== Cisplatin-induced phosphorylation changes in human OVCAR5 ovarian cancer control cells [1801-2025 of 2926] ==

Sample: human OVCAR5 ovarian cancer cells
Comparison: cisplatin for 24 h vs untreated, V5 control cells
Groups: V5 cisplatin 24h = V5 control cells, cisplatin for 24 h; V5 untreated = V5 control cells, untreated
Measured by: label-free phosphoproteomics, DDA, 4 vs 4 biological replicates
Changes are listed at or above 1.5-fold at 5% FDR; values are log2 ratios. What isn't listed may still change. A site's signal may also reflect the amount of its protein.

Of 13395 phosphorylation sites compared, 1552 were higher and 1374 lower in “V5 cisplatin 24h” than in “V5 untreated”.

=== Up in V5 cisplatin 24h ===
TTC7B S673 – Tetratricopeptide repeat protein 7B [Q86TV6]: +1.2, 4/4 agree, q=0.03
PLEKHA7 S903 – Pleckstrin homology domain-containing family A member 7 [Q6IQ23]: +1.2, 4/4 agree, q=0.007
THOC2 T1289 – THO complex subunit 2 [Q8NI27]: +1.2, 2/2 agree, q=0.02
TMEM63B S114 – Mechanosensitive cation channel TMEM63B [Q5T3F8]: +1.2, 4/4 agree, q=0.02
CIC S1186 – Protein capicua homolog [Q96RK0]: +1.2, 4/4 agree, q=0.01
ARAP3 S128 – Arf-GAP with Rho-GAP domain, ANK repeat and PH domain-containing protein 3 [Q8WWN8]: +1.2, 2/2 agree, q=0.03
SLC35A5 S419 – UDP-sugar transporter protein SLC35A5 [Q9BS91]: +1.2, 4/4 agree, q=0.03
TMC5 S269 – Transmembrane channel-like protein 5 [Q6UXY8]: +1.2, 4/4 agree, q=0.007
BCAR2 S778 – Transcriptional-regulating factor 1 [Q05GC8]: +1.2, 4/4 agree, q=0.04
AHDC1 S846 and/or S849 – Transcription factor Gibbin [Q5TGY3]: +1.2, 4/4 agree, q=0.04
C2CD5 S662 – C2 domain-containing protein 5 [Q86YS7]: +1.2, 4/4 agree, q=0.03
IRF2BP2 S360 – Interferon regulatory factor 2-binding protein 2 [Q7Z5L9]: +1.2, 4/4 agree, q=0.01
EEPD1 S25 and/or S31 – Endonuclease/exonuclease/phosphatase family domain-containing protein 1 [Q7L9B9]: +1.2, 4/4 agree, q=0.01
ZC3HC1 S410 – Zinc finger C3HC-type protein 1 [Q86WB0]: +1.2, 4/4 agree, q=0.02
PRP4K S292 and/or S294 – Serine/threonine-protein kinase PRP4 homolog [Q13523]: +1.2, 4/4 agree, q=0.02
FAM117B S414 – Protein FAM117B [Q6P1L5]: +1.2, 3/3 agree, q=0.03
FAM117B S412 – Protein FAM117B [Q6P1L5]: +1.2, 3/3 agree, q=0.03
BAIAP2L1 T257 – BAR/IMD domain-containing adapter protein 2-like 1 [Q9UHR4]: +1.2, 4/4 agree, q=0.01
EIF3B S83 – Eukaryotic translation initiation factor 3 subunit B [P55884]: +1.2, 4/4 agree, q=0.01
SRRM2 S1378 – Serine/arginine repetitive matrix protein 2 [Q9UQ35]: +1.2, 4/4 agree, q=0.03
PRKD2 S197 – Serine/threonine-protein kinase D2 [Q9BZL6]: +1.2, 4/4 agree, q=0.05
MATR3 S596 – Matrin-3 [P43243]: +1.2, 4/4 agree, q=0.03
SUPT16H S986 – FACT complex subunit SPT16 [Q9Y5B9]: +1.2, 4/4 agree, q=0.03
CTNNA1 S655 – Catenin alpha-1 [P35221]: +1.2, 4/4 agree, q=0.008
CFL1 S3 – Cofilin-1 [P23528]: +1.2, 4/4 agree, q=0.009
LMNA S616 – Prelamin-A/C [P02545]: +1.2, 4/4 agree, q=0.006
PKP2 S155 – Plakophilin-2 [Q99959]: +1.2, 4/4 agree, q=0.02
FLCN S73 – Folliculin [Q8NFG4]: +1.2, 3/3 agree, q=0.03
TMEM63B S115 – Mechanosensitive cation channel TMEM63B [Q5T3F8]: +1.2, 4/4 agree, q=0.02
LARP1B S60 – La-related protein 1B [Q659C4]: +1.2, 4/4 agree, q=0.02
ZMYND8 T541 – MYND-type zinc finger-containing chromatin reader ZMYND8 [Q9ULU4]: +1.2, 4/4 agree, q=0.04
CASC3 S373 – Protein CASC3 [O15234]: +1.2, 4/4 agree, q=0.01
RBBP8NL S487 – RBBP8 N-terminal-like protein [Q8NC74]: +1.2, 3/3 agree, q=0.03
INCENP T807 – Inner centromere protein [Q9NQS7]: +1.2, 3/3 agree, q=0.04
HELZ S1614 – Probable helicase with zinc finger domain [P42694]: +1.2, 4/4 agree, q=0.03
MATR3 S208 – Matrin-3 [P43243]: +1.2, 4/4 agree, q=0.03
TBX2 S360 – T-box transcription factor TBX2 [Q13207]: +1.2, 3/3 agree, q=0.02
SON S2013 – Protein SON [P18583]: +1.2, 4/4 agree, q=0.04
OCLN S8 – Occludin [Q16625]: +1.2, 2/2 agree, q=0.02
PHF21A S455 – PHD finger protein 21A [Q96BD5]: +1.2, 4/4 agree, q=0.03
CDC5L T438 and/or T442 – Cell division cycle 5-like protein [Q99459]: +1.2, 4/4 agree, q=0.03
PAN3 T350 – PAN2-PAN3 deadenylation complex subunit PAN3 [Q58A45]: +1.2, 4/4 agree, q=0.05
LSR S382 – Lipolysis-stimulated lipoprotein receptor [Q86X29]: +1.2, 4/4 agree, q=0.01
AFF4 S487 – AF4/FMR2 family member 4 [Q9UHB7]: +1.2, 4/4 agree, q=0.02
SCAF4 S656 – SR-related and CTD-associated factor 4 [O95104]: +1.2, 3/3 agree, q=0.02
CLASP1 S1091 – CLIP-associating protein 1 [Q7Z460]: +1.2, 3/3 agree, q=0.02
SRRM2 S1103 – Serine/arginine repetitive matrix protein 2 [Q9UQ35]: +1.2, 4/4 agree, q=0.009
IWS1 S248 – Protein IWS1 homolog [Q96ST2]: +1.2, 4/4 agree, q=0.009
RBM23 S149 – Probable RNA-binding protein 23 [Q86U06]: +1.2, 4/4 agree, q=0.03
TRPS1 S1081 – Zinc finger transcription factor Trps1 [Q9UHF7]: +1.2, 4/4 agree, q=0.01
SSH1 S940 – Protein phosphatase Slingshot homolog 1 [Q8WYL5]: +1.2, 4/4 agree, q=0.03
CLCC1 S524 – Chloride channel CLIC-like protein 1 [Q96S66]: +1.2, 4/4 agree, q=0.03
HECTD1 S632 – E3 ubiquitin-protein ligase HECTD1 [Q9ULT8]: +1.2, 4/4 agree, q=0.03
SMARCAD1 S39 – SWI/SNF-related matrix-associated actin-dependent regulator of chromatin subfamily A containing DEAD/H box 1 [Q9H4L7]: +1.2, 4/4 agree, q=0.01
SBNO1 S692 – Protein strawberry notch homolog 1 [A3KN83]: +1.2, 4/4 agree, q=0.04
OGFR S597 – Opioid growth factor receptor [Q9NZT2]: +1.2, 3/3 agree, q=0.02
RALBP1 S30 – RalA-binding protein 1 [Q15311]: +1.2, 4/4 agree, q=0.02
BAZ2B S2019 – Bromodomain adjacent to zinc finger domain protein 2B [Q9UIF8]: +1.2, 3/3 agree, q=0.03
PHF12 S134 – PHD finger protein 12 [Q96QT6]: +1.2, 4/4 agree, q=0.04
ZNF608 S782 – Zinc finger protein 608 [Q9ULD9]: +1.2, 4/4 agree, q=0.05
RAPGEF6 S1237 – Rap guanine nucleotide exchange factor 6 [Q8TEU7]: +1.2, 4/4 agree, q=0.05
NOS1AP T212 – Carboxyl-terminal PDZ ligand of neuronal nitric oxide synthase protein [O75052]: +1.2, 4/4 agree, q=0.02
BAIAP2L1 S261 – BAR/IMD domain-containing adapter protein 2-like 1 [Q9UHR4]: +1.2, 4/4 agree, q=0.02
KATNIP S368 – Katanin-interacting protein [O60303]: +1.2, 4/4 agree, q=0.04
CD2AP S510 – CD2-associated protein [Q9Y5K6]: +1.2, 4/4 agree, q=0.04
PHRF1 S1128 – PHD and RING finger domain-containing protein 1 [Q9P1Y6]: +1.2, 4/4 agree, q=0.03
NCOR1 S1981 – Nuclear receptor corepressor 1 [O75376]: +1.2, 4/4 agree, q=0.01
TNKS1BP1 S1383 – 182 kDa tankyrase-1-binding protein [Q9C0C2]: +1.2, 4/4 agree, q=0.008
RBM26 S127 – RNA-binding protein 26 [Q5T8P6]: +1.2, 4/4 agree, q=0.02
MAPT S729 – Microtubule-associated protein tau [P10636]: +1.2, 4/4 agree, q=0.04
MCM2 S31 – DNA replication licensing factor MCM2 [P49736]: +1.2, 4/4 agree, q=0.01
NCOR2 S2054 – Nuclear receptor corepressor 2 [Q9Y618]: +1.2, 4/4 agree, q=0.02
PHF14 T287 – PHD finger protein 14 [O94880]: +1.2, 4/4 agree, q=0.01
TP53BP1 S301 – TP53-binding protein 1 [Q12888]: +1.2, 4/4 agree, q=0.02
DSP S2821 – Desmoplakin [P15924]: +1.2, 4/4 agree, q=0.01
ZNF608 T636 – Zinc finger protein 608 [Q9ULD9]: +1.2, 3/3 agree, q=0.02
RYBP S130 – RING1 and YY1-binding protein [Q8N488]: +1.2, 4/4 agree, q=0.008
EPB41L5 S436 – Band 4.1-like protein 5 [Q9HCM4]: +1.2, 4/4 agree, q=0.01
MAPKAPK5 S472 – MAP kinase-activated protein kinase 5 [Q8IW41]: +1.2, 4/4 agree, q=0.03
FRK S37 – Tyrosine-protein kinase FRK [P42685]: +1.2, 4/4 agree, q=0.01
ZNF318 S1238 – Zinc finger protein 318 [Q5VUA4]: +1.2, 3/3 agree, q=0.04
LARP1 S847 – La-related protein 1 [Q6PKG0]: +1.2, 4/4 agree, q=0.02
HMMR S20 – Hyaluronan mediated motility receptor [O75330]: +1.2, 4/4 agree, q=0.02
FXR2 S603 – RNA-binding protein FXR2 [P51116]: +1.2, 4/4 agree, q=0.02
PLEKHA7 S907 – Pleckstrin homology domain-containing family A member 7 [Q6IQ23]: +1.2, 4/4 agree, q=0.007
TLE3 S240 – Transducin-like enhancer protein 3 [Q04726]: +1.2, 4/4 agree, q=0.03
TJP1 S297 – Tight junction protein 1 [Q07157]: +1.2, 4/4 agree, q=0.02
CHAMP1 S214 – Chromosome alignment-maintaining phosphoprotein 1 [Q96JM3]: +1.2, 4/4 agree, q=0.01
OXR1 S201 – Oxidation resistance protein 1 [Q8N573]: +1.2, 4/4 agree, q=0.02
ULK1 S716 – Serine/threonine-protein kinase ULK1 [O75385]: +1.2, 4/4 agree, q=0.01
CNKSR1 T293 – Connector enhancer of kinase suppressor of ras 1 [Q969H4]: +1.2, 4/4 agree, q=0.03
SRRM2 S2690 – Serine/arginine repetitive matrix protein 2 [Q9UQ35]: +1.2, 4/4 agree, q=0.02
MED12 S698 – Mediator of RNA polymerase II transcription subunit 12 [Q93074]: +1.2, 4/4 agree, q=0.03
RING1 S229 – E3 ubiquitin-protein ligase RING1 [Q06587]: +1.2, 2/2 agree, q=0.02
SRRM2 S954 – Serine/arginine repetitive matrix protein 2 [Q9UQ35]: +1.2, 4/4 agree, q=0.01
EIF5B S107 – Eukaryotic translation initiation factor 5B [O60841]: +1.2, 4/4 agree, q=0.03
HIRIP3 S143 – HIRA-interacting protein 3 [Q9BW71]: +1.2, 3/3 agree, q=0.02
HIRIP3 S142 – HIRA-interacting protein 3 [Q9BW71]: +1.2, 3/3 agree, q=0.02
TEX2 S270 – Testis-expressed protein 2 [Q8IWB9]: +1.2, 4/4 agree, q=0.02
MYO18A S1998 – Unconventional myosin-XVIIIa [Q92614]: +1.2, 4/4 agree, q=0.01
TMEM38B S262 – Trimeric intracellular cation channel type B [Q9NVV0]: +1.2, 3/3 agree, q=0.02
ARFGEF2 S348 – Brefeldin A-inhibited guanine nucleotide-exchange protein 2 [Q9Y6D5]: +1.2, 4/4 agree, q=0.04
PDS5B T1370 – Sister chromatid cohesion protein PDS5 homolog B [Q9NTI5]: +1.2, 4/4 agree, q=0.02
FXR2 S601 – RNA-binding protein FXR2 [P51116]: +1.1, 4/4 agree, q=0.01
NOP58 S514 – Nucleolar protein 58 [Q9Y2X3]: +1.1, 4/4 agree, q=0.02
ARHGAP45 S25 – Rho GTPase-activating protein 45 [Q92619]: +1.1, 3/3 agree, q=0.04
PDXDC1 S721 – Pyridoxal-dependent decarboxylase domain-containing protein 1 [Q6P996]: +1.1, 4/4 agree, q=0.04
PCYT1A S315 – Choline-phosphate cytidylyltransferase A [P49585]: +1.1, 4/4 agree, q=0.02
CHAMP1 S651 – Chromosome alignment-maintaining phosphoprotein 1 [Q96JM3]: +1.1, 4/4 agree, q=0.01
RSF1 S622 – Remodeling and spacing factor 1 [Q96T23]: +1.1, 4/4 agree, q=0.02
PPIP5K2 S1016 – Inositol hexakisphosphate and diphosphoinositol-pentakisphosphate kinase 2 [O43314]: +1.1, 4/4 agree, q=0.02
ANKRD11 S1983 and/or S1990 – Ankyrin repeat domain-containing protein 11 [Q6UB99]: +1.1, 4/4 agree, q=0.03
RASL11B S224 – Ras-like protein family member 11B [Q9BPW5]: +1.1, 4/4 agree, q=0.03

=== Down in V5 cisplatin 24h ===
PPP1R12A S910 – Protein phosphatase 1 regulatory subunit 12A [O14974]: -1.0, 3/3 agree, q=0.02
EIF3H S183 – Eukaryotic translation initiation factor 3 subunit H [O15372]: -1.0, 4/4 agree, q=0.01
AAK1 T606 – AP2-associated protein kinase 1 [Q2M2I8]: -1.0, 4/4 agree, q=0.02
CCDC86 S160 – Coiled-coil domain-containing protein 86 [Q9H6F5]: -1.0, 4/4 agree, q=0.01
NOPCHAP1 S178 – NOP protein chaperone 1 [Q8N5I9]: -1.0, 4/4 agree, q=0.01
RIF1 S2391 – Telomere-associated protein RIF1 [Q5UIP0]: -1.0, 4/4 agree, q=0.03
ITPR3 S916 – Inositol 1,4,5-trisphosphate-gated calcium channel ITPR3 [Q14573]: -1.0, 4/4 agree, q=0.04
MEPCE S254 – 7SK snRNA methylphosphate capping enzyme [Q7L2J0]: -1.0, 4/4 agree, q=0.03
AFF4 S703 and/or S706 – AF4/FMR2 family member 4 [Q9UHB7]: -1.0, 4/4 agree, q=0.03
DLG1 S143 – Disks large homolog 1 [Q12959]: -1.0, 3/3 agree, q=0.05
MAP3K20 S648 – Mitogen-activated protein kinase kinase kinase 20 [Q9NYL2]: -1.0, 3/3 agree, q=0.04
NCOR1 S2151 – Nuclear receptor corepressor 1 [O75376]: -1.0, 4/4 agree, q=0.01
BPTF S1231 – Nucleosome-remodeling factor subunit BPTF [Q12830]: -1.0, 4/4 agree, q=0.02
HNRNPL S52 – Heterogeneous nuclear ribonucleoprotein L [P14866]: -1.0, 3/3 agree, q=0.03
LIG3 S210 – DNA ligase 3 [P49916]: -1.0, 4/4 agree, q=0.04
PALM S124 – Paralemmin-1 [O75781]: -1.0, 3/3 agree, q=0.04
BAIAP2L1 S414 – BAR/IMD domain-containing adapter protein 2-like 1 [Q9UHR4]: -1.0, 4/4 agree, q=0.03
MPHOSPH8 S164 – M-phase phosphoprotein 8 [Q99549]: -1.0, 3/3 agree, q=0.03
WARS1 S467 – Tryptophan--tRNA ligase, cytoplasmic [P23381]: -1.0, 4/4 agree, q=0.04
POLA1 S186 – DNA polymerase alpha catalytic subunit [P09884]: -1.0, 4/4 agree, q=0.02
MATR3 S598 – Matrin-3 [P43243]: -1.0, 4/4 agree, q=0.04
MET S966 – Hepatocyte growth factor receptor [P08581]: -1.0, 4/4 agree, q=0.03
TICRR S1750 – Treslin [Q7Z2Z1]: -1.0, 4/4 agree, q=0.01
DENND4C S1325 – DENN domain-containing protein 4C [Q5VZ89]: -1.0, 4/4 agree, q=0.02
HNRNPK S216 – Heterogeneous nuclear ribonucleoprotein K [P61978]: -1.0, 4/4 agree, q=0.02
GPSM1 S493 – G-protein-signaling modulator 1 [Q86YR5]: -1.0, 4/4 agree, q=0.02
EIF3C S39 – Eukaryotic translation initiation factor 3 subunit C [Q99613]: -1.0, 4/4 agree, q=0.009
MAP4 S636 – Microtubule-associated protein 4 [P27816]: -1.0, 4/4 agree, q=0.01
TMCC3 S216 – Transmembrane and coiled-coil domain protein 3 [Q9ULS5]: -1.0, 4/4 agree, q=0.03
ZC3H8 S59 – Zinc finger CCCH domain-containing protein 8 [Q8N5P1]: -1.0, 4/4 agree, q=0.03
DNMBP S496 – Dynamin-binding protein [Q6XZF7]: -1.0, 3/3 agree, q=0.03
R3HDM2 S349 – R3H domain-containing protein 2 [Q9Y2K5]: -1.0, 4/4 agree, q=0.02
ZNF217 S407 – Zinc finger protein 217 [O75362]: -1.0, 3/3 agree, q=0.04
ELOA S384 – Elongin-A [Q14241]: -1.0, 4/4 agree, q=0.03
WDR43 S431 – WD repeat-containing protein 43 [Q15061]: -1.0, 4/4 agree, q=0.009
LMO7 S751 – LIM domain only protein 7 [Q8WWI1]: -1.0, 3/3 agree, q=0.04
CAMKK2 S495 – Calcium/calmodulin-dependent protein kinase kinase 2 [Q96RR4]: -1.0, 4/4 agree, q=0.02
BCAR1 S639 – Breast cancer anti-estrogen resistance protein 1 [P56945]: -1.0, 4/4 agree, q=0.01
NOP14 S96 – Nucleolar protein 14 [P78316]: -1.0, 3/3 agree, q=0.03
SIPA1L1 S255 – Signal-induced proliferation-associated 1-like protein 1 [O43166]: -1.0, 3/3 agree, q=0.01
POLR3C S204 – DNA-directed RNA polymerase III subunit RPC3 [Q9BUI4]: -1.0, 3/3 agree, q=0.04
KDM2A S692 – Lysine-specific demethylase 2A [Q9Y2K7]: -1.0, 3/3 agree, q=0.04
KRT19 S395 – Keratin, type I cytoskeletal 19 [P08727]: -1.0, 4/4 agree, q=0.03
SMARCC2 S347 – SWI/SNF complex subunit SMARCC2 [Q8TAQ2]: -1.0, 4/4 agree, q=0.02
FLNA S1459 – Filamin-A [P21333]: -1.0, 4/4 agree, q=0.02
KIAA0586 S183 – Protein TALPID3 [Q9BVV6]: -1.0, 2/2 agree, q=0.04
DDX3X S71 – ATP-dependent RNA helicase DDX3X [O00571]: -1.0, 4/4 agree, q=0.03
NF1 S2543 – Neurofibromin [P21359]: -1.0, 4/4 agree, q=0.01
NGDN S214 – Neuroguidin [Q8NEJ9]: -1.0, 4/4 agree, q=0.03
LCOR S249 – Ligand-dependent corepressor [Q96JN0]: -1.0, 3/3 agree, q=0.04
SMARCA5 S66 – SWI/SNF-related matrix-associated actin-dependent regulator of chromatin subfamily A member 5 [O60264]: -1.0, 4/4 agree, q=0.04
WDR33 S7 – pre-mRNA 3' end processing protein WDR33 [Q9C0J8]: -1.0, 4/4 agree, q=0.01
SEC62 T158 – Translocation protein SEC62 [Q99442]: -1.0, 4/4 agree, q=0.02
ZNF185 S465 – Zinc finger protein 185 [O15231]: -1.0, 4/4 agree, q=0.02
AKAP1 S445 – A-kinase anchor protein 1, mitochondrial [Q92667]: -1.0, 4/4 agree, q=0.01
PEAK1 S281 – Inactive tyrosine-protein kinase PEAK1 [Q9H792]: -1.0, 4/4 agree, q=0.03
MTFMT Y323 – Methionyl-tRNA formyltransferase, mitochondrial [Q96DP5]: -1.0, 4/4 agree, q=0.02
AJUBA S119 – LIM domain-containing protein ajuba [Q96IF1]: -0.9, 4/4 agree, q=0.02
R3HDM1 S381 – R3H domain-containing protein 1 [Q15032]: -0.9, 4/4 agree, q=0.05
POLR1G S359 – DNA-directed RNA polymerase I subunit RPA34 [O15446]: -0.9, 4/4 agree, q=0.01
GPAT3 S68 – Glycerol-3-phosphate acyltransferase 3 [Q53EU6]: -0.9, 4/4 agree, q=0.02
MTCL2 S1164 – Microtubule cross-linking factor 2 [O94964]: -0.9, 4/4 agree, q=0.03
PKM S37 – Pyruvate kinase PKM [P14618]: -0.9, 4/4 agree, q=0.01
ZFC3H1 S352 – Zinc finger C3H1 domain-containing protein [O60293]: -0.9, 4/4 agree, q=0.04
CCDC88C S227 – Protein Daple [Q9P219]: -0.9, 4/4 agree, q=0.02
PHRF1 S973 – PHD and RING finger domain-containing protein 1 [Q9P1Y6]: -0.9, 4/4 agree, q=0.01
ACIN1 S729 – Apoptotic chromatin condensation inducer in the nucleus [Q9UKV3]: -0.9, 3/3 agree, q=0.03
SAFB2/SAFB S226 – Scaffold attachment factor B2 [Q14151]: -0.9, 3/3 agree, q=0.03
GPRC5A S301 – Retinoic acid-induced protein 3 [Q8NFJ5]: -0.9, 4/4 agree, q=0.01
JMJD1C S652 – Probable JmjC domain-containing histone demethylation protein 2C [Q15652]: -0.9, 4/4 agree, q=0.03
CAMSAP1 S722 – Calmodulin-regulated spectrin-associated protein 1 [Q5T5Y3]: -0.9, 4/4 agree, q=0.01
DDX55 S594 – ATP-dependent RNA helicase DDX55 [Q8NHQ9]: -0.9, 4/4 agree, q=0.01
HS1BP3 S194 – HCLS1-binding protein 3 [Q53T59]: -0.9, 3/3 agree, q=0.02
SKI S432 – Ski oncogene [P12755]: -0.9, 3/3 agree, q=0.04
VPS13C S3641 – Intermembrane lipid transfer protein VPS13C [Q709C8]: -0.9, 4/4 agree, q=0.02
IQCE S590 – IQ domain-containing protein E [Q6IPM2]: -0.9, 4/4 agree, q=0.05
WWC1 T929 – Protein KIBRA [Q8IX03]: -0.9, 2/2 agree, q=0.04
IBTK S1113 and/or S1116 – Inhibitor of Bruton tyrosine kinase [Q9P2D0]: -0.9, 4/4 agree, q=0.02
TNS1 S746 – Tensin-1 [Q9HBL0]: -0.9, 4/4 agree, q=0.03
MAP4 S624 – Microtubule-associated protein 4 [P27816]: -0.9, 4/4 agree, q=0.04
MLPH S337 – Melanophilin [Q9BV36]: -0.9, 3/3 agree, q=0.03
OSBPL3 S372 – Oxysterol-binding protein-related protein 3 [Q9H4L5]: -0.9, 4/4 agree, q=0.04
ZNF217 S570 – Zinc finger protein 217 [O75362]: -0.9, 4/4 agree, q=0.01
DHX29 S200 – ATP-dependent RNA helicase DHX29 [Q7Z478]: -0.9, 4/4 agree, q=0.02
MKI67 S2708 – Proliferation marker protein Ki-67 [P46013]: -0.9, 4/4 agree, q=0.02
IRS2 S1100 – Insulin receptor substrate 2 [Q9Y4H2]: -0.9, 4/4 agree, q=0.04
IRS2 S770 – Insulin receptor substrate 2 [Q9Y4H2]: -0.9, 3/3 agree, q=0.03
TAB2 S524 – TGF-beta-activated kinase 1 and MAP3K7-binding protein 2 [Q9NYJ8]: -0.9, 3/3 agree, q=0.03
DNMBP S1407 – Dynamin-binding protein [Q6XZF7]: -0.9, 3/3 agree, q=0.03
TTC7A S647 – Tetratricopeptide repeat protein 7A [Q9ULT0]: -0.9, 3/3 agree, q=0.04
MAP3K11 S758 – Mitogen-activated protein kinase kinase kinase 11 [Q16584]: -0.9, 4/4 agree, q=0.05
PTPN1 S352 – Tyrosine-protein phosphatase non-receptor type 1 [P18031]: -0.9, 4/4 agree, q=0.04
R3HDM1 S111 – R3H domain-containing protein 1 [Q15032]: -0.9, 4/4 agree, q=0.04
NR2C2 S19 – Nuclear receptor subfamily 2 group C member 2 [P49116]: -0.9, 4/4 agree, q=0.02
NUP214 S646 – Nuclear pore complex protein Nup214 [P35658]: -0.9, 3/3 agree, q=0.02
USP36 S682 – Ubiquitin carboxyl-terminal hydrolase 36 [Q9P275]: -0.9, 4/4 agree, q=0.01
TP53BP1 T1056 – TP53-binding protein 1 [Q12888]: -0.9, 3/3 agree, q=0.04
PCNT S44 – Pericentrin [O95613]: -0.9, 3/3 agree, q=0.03
F3 S295 – Tissue factor [P13726]: -0.9, 3/3 agree, q=0.02
EPN1 T494 – Epsin-1 [Q9Y6I3]: -0.9, 4/4 agree, q=0.02
PXN S340 – Paxillin [P49023]: -0.9, 3/3 agree, q=0.04
ELAVL1 S202 – ELAV-like protein 1 [Q15717]: -0.9, 4/4 agree, q=0.04
SON S142 – Protein SON [P18583]: -0.9, 4/4 agree, q=0.05
CSRP1 S192 – Cysteine and glycine-rich protein 1 [P21291]: -0.9, 4/4 agree, q=0.04
ASPSCR1 S275 – Tether containing UBX domain for GLUT4 [Q9BZE9]: -0.9, 2/2 agree, q=0.04
WDR44 S344 – WD repeat-containing protein 44 [Q5JSH3]: -0.9, 4/4 agree, q=0.04
H1-3 S2 – Histone H1.3 [P16402]: -0.9, 4/4 agree, q=0.02
PAXBP1 S295 – PAX3- and PAX7-binding protein 1 [Q9Y5B6]: -0.9, 4/4 agree, q=0.04
PLEKHG3 S1081 – Pleckstrin homology domain-containing family G member 3 [A1L390]: -0.9, 4/4 agree, q=0.04
RHPN2 S654 – Rhophilin-2 [Q8IUC4]: -0.9, 4/4 agree, q=0.03
PPID S198 – Peptidyl-prolyl cis-trans isomerase D [Q08752]: -0.9, 3/3 agree, q=0.03
AKAP1 S429 – A-kinase anchor protein 1, mitochondrial [Q92667]: -0.9, 4/4 agree, q=0.05